== WAP, Kazal, immunoglobulin, Kunitz and NTR domain-containing protein 2 (WFIKKN2), Homo sapiens [Q8TEU8] ==

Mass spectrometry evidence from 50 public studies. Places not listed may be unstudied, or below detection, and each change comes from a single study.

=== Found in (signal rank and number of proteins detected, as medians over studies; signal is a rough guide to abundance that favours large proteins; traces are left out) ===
- cerebrospinal fluid: rank 240 of 760 (28 studies, middle half 180 to 270)
- aqueous humor: rank 550 of 1100 (3 studies, 520 to 840)
- inner annulus fibrosus: rank 670 of 970 (1 study)
- iPSC-derived macrophages: rank 2400 of 9100 (1 study)
- retinal pigment epithelium: rank 2700 of 7100 (1 study)
- iPSC-derived neurons: rank 2800 of 7600 (2 studies, 1200 to 4500)
- cerebral organoids: rank 2700 of 6900 (2 studies, 1700 to 3800)
- A549 cells: rank 4100 of 9400 (2 studies, 2900 to 5300)
- A2780 cells: rank 3700 of 7300 (1 study)
- A431 cells: rank 3800 of 7900 (1 study)
- BLM cells: rank 4200 of 7700 (1 study)
- iPSC-derived retinal pigment epithelium: rank 4400 of 7600 (1 study)
- SK-MEL-2 cells: rank 4700 of 8000 (1 study)
- medulloblastoma: rank 4900 of 8200 (1 study)
- D283 Med cells: rank 5300 of 9600 (1 study)
- medulloblastoma tumor: rank 5000 of 8300 (1 study)
- SK-MEL-147 cells: rank 4900 of 8000 (1 study)
- NCI-H2030 cells: rank 5300 of 7900 (1 study)
- LPS141 cells: rank 5700 of 8200 (1 study)

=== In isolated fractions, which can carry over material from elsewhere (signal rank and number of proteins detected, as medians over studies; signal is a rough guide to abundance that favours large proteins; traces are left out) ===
- cerebrospinal fluid, bead-enriched fraction: rank 140 of 880 (1 study)

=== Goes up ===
- myelomeningocele vs healthy fetuses, in amniotic fluid supernatant from human fetal pregnancies: 6.5× (n=18)
- osteogenic induction for 14 days vs growth medium (day 0), mock control cells, in human ASC/TERT1 adipose-derived mesenchymal stem cells carrying an empty vector: quantified only in mock day 14 (n=3)
- iPSC 201B7 vs parental dermal fibroblasts, in human induced pluripotent stem cells 201B7 vs human dermal fibroblasts HDF1388 in culture: 2.3× (n=3)

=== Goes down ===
- iPSC-derived endothelial cells (day 21) vs undifferentiated iPSCs, in human iPSC-derived endothelial cells vs human induced pluripotent stem cells: 4.2× (n=3)
- 12 h after enzymatic dissociation vs undissociated monolayer, in human induced pluripotent stem cell-derived retinal pigment epithelium monolayers: 3.2× (n=3)
- 48 h after enzymatic dissociation vs undissociated monolayer, in human induced pluripotent stem cell-derived retinal pigment epithelium monolayers: 4.6× (n=3)

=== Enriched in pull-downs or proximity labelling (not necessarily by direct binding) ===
- probe XO44 (2 µM, 1 h) vs DMSO, in probe-labelled proteins enriched by NeutrAvidin pull-down from human Jurkat cells: 4.6× (n=3)
- probe 5a (2 µM, 1 h) vs DMSO, in probe-labelled proteins enriched by NeutrAvidin pull-down from human Jurkat cells: 2.5× (n=3)

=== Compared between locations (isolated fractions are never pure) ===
- extracellular vesicles vs input CSF, in Homo sapiens cerebrospinal fluid: 2.6× lower (n=2, technical repeats)